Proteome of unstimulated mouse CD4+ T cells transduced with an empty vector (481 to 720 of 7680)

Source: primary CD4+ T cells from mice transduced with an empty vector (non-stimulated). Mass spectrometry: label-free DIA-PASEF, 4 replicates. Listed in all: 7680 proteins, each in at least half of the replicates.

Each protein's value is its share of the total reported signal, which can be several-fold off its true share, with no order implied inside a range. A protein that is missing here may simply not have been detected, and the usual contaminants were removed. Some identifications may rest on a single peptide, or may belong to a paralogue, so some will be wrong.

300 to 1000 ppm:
gene	protein_name
A2m	Alpha-2-macroglobulin-P
Acadl	Long-chain specific acyl-CoA dehydrogenase, mitochondrial
Acat1	Acetyl-CoA acetyltransferase, mitochondrial
Ahnak	AHNAK nucleoprotein (desmoyokin)
Ahsa1	Activator of 90 kDa heat shock protein ATPase homolog 1
Akr1a1	Aldo-keto reductase family 1 member A1
Aldoc	Fructose-bisphosphate aldolase C
Apoh	Beta-2-glycoprotein 1
Apoo	MICOS complex subunit Mic26
Arf6	ADP-ribosylation factor 6
Atp5f1e	ATP synthase F(1) complex subunit epsilon, mitochondrial
Atp5mj	ATP synthase F(0) complex subunit j, mitochondrial
Atp5po	ATP synthase peripheral stalk subunit OSCP, mitochondrial
Atpif1	ATP synthase F1 subunit epsilon
Bsg	Basigin
Bub3	Mitotic checkpoint protein BUB3
Cad	Multifunctional protein CAD
Caprin1	Caprin-1
Casp3	Caspase-3
Cbx5	Chromobox protein homolog 5
Cd2	T-cell surface antigen CD2
Cd3e	T-cell surface glycoprotein CD3 epsilon chain
Cd47	Leukocyte surface antigen CD47
Cdk1	Cyclin-dependent kinase 1
Celf2	CUGBP Elav-like family member 2
Clta	Clathrin light chain
Cnbp	CCHC-type zinc finger nucleic acid binding protein
Copb2	Coatomer subunit beta'
Cox6c	Cytochrome c oxidase subunit 6C
Cse1l	Exportin-2
Dars1	Aspartate--tRNA ligase, cytoplasmic
Dazap1	DAZ-associated protein 1
Dbnl	Drebrin-like protein
Ddost	Dolichyl-diphosphooligosaccharide--protein glycosyltransferase 48 kDa subunit
Ddt	D-dopachrome decarboxylase
Ddx17	Probable ATP-dependent RNA helicase DDX17
Ddx3y	ATP-dependent RNA helicase DDX3Y
Dhfr	Dihydrofolate reductase
Dhx15	ATP-dependent RNA helicase DHX15
Dnaja1	DnaJ homolog subfamily A member 1
Dnajc8	DnaJ homolog subfamily C member 8
Dnmt1	DNA (cytosine-5)-methyltransferase 1
Dnttip2	Deoxynucleotidyltransferase terminal-interacting protein 2
Dpysl2	Dihydropyrimidinase-related protein 2
Eftud2	116 kDa U5 small nuclear ribonucleoprotein component
Eif3a	Eukaryotic translation initiation factor 3 subunit A
Eif3b	Eukaryotic translation initiation factor 3 subunit B
Eif3c	Eukaryotic translation initiation factor 3 subunit C
Eif3d	Eukaryotic translation initiation factor 3 subunit D
Eif3e	Eukaryotic translation initiation factor 3 subunit E
Eif3g	Eukaryotic translation initiation factor 3 subunit G
Eif3h	Eukaryotic translation initiation factor 3 subunit H
Eif3i	Eukaryotic translation initiation factor 3 subunit I
Eif3k	Eukaryotic translation initiation factor 3 subunit K
Eif3l	Eukaryotic translation initiation factor 3 subunit L
Eif4e	Eukaryotic translation initiation factor 4E
Eif4h	Eukaryotic translation initiation factor 4H
Elob	Elongin-B
Eloc	Elongin-C
Emb	Embigin
Eprs1	Bifunctional glutamate/proline--tRNA ligase
Esd	S-formylglutathione hydrolase
Esyt1	Extended synaptotagmin-1
Etfa	Electron transfer flavoprotein subunit alpha, mitochondrial
Fasn	Fatty acid synthase
Fkbp4	Peptidyl-prolyl cis-trans isomerase FKBP4
G3bp1	Ras GTPase-activating protein-binding protein 1
Galk1	Galactokinase
Ganab	Neutral alpha-glucosidase AB
Gars1	Glycine--tRNA ligase
Gimap7	GTPase, IMAP family member 7
Glud1	Glutamate dehydrogenase 1, mitochondrial
Gnai3	Guanine nucleotide-binding protein G(i) subunit alpha-3
Got1	Aspartate aminotransferase, cytoplasmic
Gspt1	Eukaryotic peptide chain release factor GTP-binding subunit ERF3A
Gzmb	Granzyme B(G,H)
H2ac21	Histone H2A type 2-B
H2bc12	Histone H2B type 1-K
Hadha	Trifunctional enzyme subunit alpha, mitochondrial
Hadhb	Trifunctional enzyme subunit beta, mitochondrial
Hk1	Hexokinase-1
Igtp	Immunity-related GTPase family M protein 3
Iqgap1	Ras GTPase-activating-like protein IQGAP1
Itgal	Integrin alpha-L
Itih2	Inter-alpha-trypsin inhibitor heavy chain H2
Kars1	Lysine--tRNA ligase
Lasp1	LIM and SH3 domain protein 1
Lck	Proto-oncogene tyrosine-protein kinase LCK
Lrpprc	Leucine-rich PPR motif-containing protein, mitochondrial
Lrrc59	Leucine-rich repeat-containing protein 59
Lsm6	U6 snRNA-associated Sm-like protein LSm6
Lsm8	U6 snRNA-associated Sm-like protein LSm8
Lta4h	Leukotriene A-4 hydrolase
Luc7l2	Putative RNA-binding protein Luc7-like 2
Mad2l1	Mitotic spindle assembly checkpoint protein MAD2A
Magoh	Protein mago nashi homolog
Matr3	Matrin-3
Mcm4	DNA replication licensing factor MCM4
Me2	NAD-dependent malic enzyme, mitochondrial
Mthfd1l	Monofunctional C1-tetrahydrofolate synthase, mitochondrial
Myo1g	Unconventional myosin-Ig
Nap1l1	Nucleosome assembly protein 1-like 1
Nars1	Asparagine--tRNA ligase, cytoplasmic
Nt5c	5'(3')-deoxyribonucleotidase, cytosolic type
Nucks1	Nuclear ubiquitous casein and cyclin-dependent kinase substrate 1
Nudc	Nuclear migration protein nudC
Numa1	Nuclear mitotic apparatus protein 1
Oxct1	Succinyl-CoA:3-ketoacid coenzyme A transferase 1, mitochondrial
Pak2	Serine/threonine-protein kinase PAK 2
Park7	Parkinson disease protein 7 homolog
Pdha1	Pyruvate dehydrogenase E1 component subunit alpha, somatic form, mitochondrial
Pdia4	Protein disulfide-isomerase A4
Pdk3	[Pyruvate dehydrogenase (acetyl-transferring)] kinase isozyme 3, mitochondrial
Pdlim1	PDZ and LIM domain protein 1
Ppid	Peptidyl-prolyl cis-trans isomerase D
Ppp3cc	Serine/threonine-protein phosphatase 2B catalytic subunit gamma isoform
Prdx6	Peroxiredoxin-6
Prkcsh	Glucosidase 2 subunit beta
Prmt1	Protein arginine N-methyltransferase 1
Psmb10	Proteasome subunit beta type-10
Psmb3	Proteasome subunit beta type-3
Psmb7	Proteasome subunit beta type-7
Psmc2	26S proteasome regulatory subunit 7
Psmc4	26S proteasome regulatory subunit 6B
Psmd1	26S proteasome non-ATPase regulatory subunit 1
Psmd11	26S proteasome non-ATPase regulatory subunit 11
Psmd13	26S proteasome non-ATPase regulatory subunit 13
Psmd2	26S proteasome non-ATPase regulatory subunit 2
Psmd3	26S proteasome non-ATPase regulatory subunit 3
Psmd6	26S proteasome non-ATPase regulatory subunit 6
Pstpip1	Proline-serine-threonine phosphatase-interacting protein 1
Rad23b	UV excision repair protein RAD23 homolog B
Rap1b	Ras-related protein Rap-1b
Rbm14	RNA-binding protein 14
Rpa1	Replication protein A 70 kDa DNA-binding subunit
Rpa2	Replication protein A 32 kDa subunit
Rpl38	Large ribosomal subunit protein eL38
Rplp1	Large ribosomal subunit protein P1
Rpn2	Dolichyl-diphosphooligosaccharide--protein glycosyltransferase subunit 2
Rtn3	Reticulon-3
Ruvbl1	RuvB-like 1
Ruvbl2	RuvB-like 2
Sae1	SUMO-activating enzyme subunit 1
Sars	serine--tRNA ligase
Sash3	SAM and SH3 domain-containing protein 3
Satb1	DNA-binding protein SATB1
Scp2	Sterol carrier protein 2
Sdha	Succinate dehydrogenase [ubiquinone] flavoprotein subunit, mitochondrial
Sdhb	Succinate dehydrogenase [ubiquinone] iron-sulfur subunit, mitochondrial
Sec11a	Signal peptidase complex catalytic subunit SEC11A
Septin11	Septin-11
Septin7	Septin
Sf1	Splicing factor 1
Sf3b1	Splicing factor 3B subunit 1
Sf3b2	Splicing factor 3B subunit 2
Skp1	S-phase kinase-associated protein 1
Slc25a12	Electrogenic aspartate/glutamate antiporter SLC25A12, mitochondrial
Slc3a2	Amino acid transporter heavy chain SLC3A2
Smarca5	SWI/SNF-related matrix-associated actin-dependent regulator of chromatin subfamily A member 5
Snd1	Staphylococcal nuclease domain-containing protein 1
Snrnp70	U1 small nuclear ribonucleoprotein 70 kDa
Snrpa1	U2 small nuclear ribonucleoprotein A'
Sod2	Superoxide dismutase [Mn], mitochondrial
Spn	Leukosialin
Srm	Spermidine synthase
Srsf5	Serine/arginine-rich splicing factor 5
Supt16h	FACT complex subunit SPT16
Syncrip	Heterogeneous nuclear ribonucleoprotein Q
Tap1	Antigen peptide transporter 1
Tapbp	Tapasin
Tcea1	Transcription elongation factor A protein 1
Tcf7	Transcription factor 7, T cell specific
Tln1	Talin-1
Tmed10	Transmembrane emp24 domain-containing protein 10
Tnpo1	Transportin-1
Tufm	Elongation factor Tu, mitochondrial
U2af1	Splicing factor U2AF 35 kDa subunit
Uba2	SUMO-activating enzyme subunit 2
Umps	Uridine 5'-monophosphate synthase
Uqcrc1	Cytochrome b-c1 complex subunit 1, mitochondrial
Uqcrfs1	Cytochrome b-c1 complex subunit Rieske, mitochondrial
Vdac3	Non-selective voltage-gated ion channel VDAC3
Xpo1	Exportin-1
Ybx3	Y-box-binding protein 3
Zap70	Tyrosine-protein kinase ZAP-70
Znf207	BUB3-interacting and GLEBS motif-containing protein ZNF207

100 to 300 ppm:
gene	name
Acin1	Apoptotic chromatin condensation inducer in the nucleus
Adrm1	Proteasomal ubiquitin receptor ADRM1
Anp32e	Acidic leucine-rich nuclear phosphoprotein 32 family member E
Ap1b1	AP-1 complex subunit beta-1
Bzw1	eIF5-mimic protein 2
Cacybp	Calcyclin-binding protein
Cand1	Cullin-associated NEDD8-dissociated protein 1
Cd247	T-cell surface glycoprotein CD3 zeta chain
Cd3d	T-cell surface glycoprotein CD3 delta chain
Ckb	Creatine kinase B-type
Ctsb	Cathepsin B
Dkc1	H/ACA ribonucleoprotein complex subunit DKC1
Dld	Dihydrolipoyl dehydrogenase, mitochondrial
Dnajc9	DnaJ homolog subfamily C member 9
Dynll1	Dynein light chain 1, cytoplasmic
Etfb	Electron transfer flavoprotein subunit beta
Evl	Ena/VASP-like protein
Grb2	Growth factor receptor-bound protein 2
Hars1	Histidine--tRNA ligase, cytoplasmic
Hnrnpdl	Heterogeneous nuclear ribonucleoprotein D-like
Idh2	Isocitrate dehydrogenase [NADP], mitochondrial
Immt	MICOS complex subunit Mic60
Impa1	Inositol-1-monophosphatase
Ipo5	Importin-5
Kpna2	Importin subunit alpha-1
Mat2a	S-adenosylmethionine synthase isoform type-2
Mta2	Metastasis-associated protein MTA2
Nhp2	H/ACA ribonucleoprotein complex subunit 2
Nudt21	Cleavage and polyadenylation specificity factor subunit 5
Nutf2	Nuclear transport factor 2
Pafah1b1	Platelet-activating factor acetylhydrolase IB subunit beta
Pdhb	Pyruvate dehydrogenase E1 component subunit beta, mitochondrial
Psmb6	Proteasome subunit beta type-6
Psmc1	26S proteasome regulatory subunit 4
Psmc3	26S proteasome regulatory subunit 6A
Psmd12	26S proteasome non-ATPase regulatory subunit 12
Psmd7	26S proteasome non-ATPase regulatory subunit 7
Psmd8	26S proteasome non-ATPase regulatory subunit 8
Psme3	Proteasome activator complex subunit 3
Psph	Phosphoserine phosphatase
Pym1	Partner of Y14 and mago
Rars1	Arginine--tRNA ligase, cytoplasmic
Rbm39	RNA-binding protein 39
Rtcb	RNA-splicing ligase RtcB homolog
Sf3a3	Splicing factor 3A subunit 3
Smc4	Structural maintenance of chromosomes protein 4
Srrm1	Serine/arginine repetitive matrix 1
Sun2	SUN domain-containing protein 2
Tcof1	Treacle protein
Tecr	Very-long-chain enoyl-CoA reductase
Tmed9	Transmembrane emp24 domain-containing protein 9
U2af2	Splicing factor U2AF 65 kDa subunit
Ube2m	NEDD8-conjugating enzyme Ubc12
Vasp	Vasodilator-stimulated phosphoprotein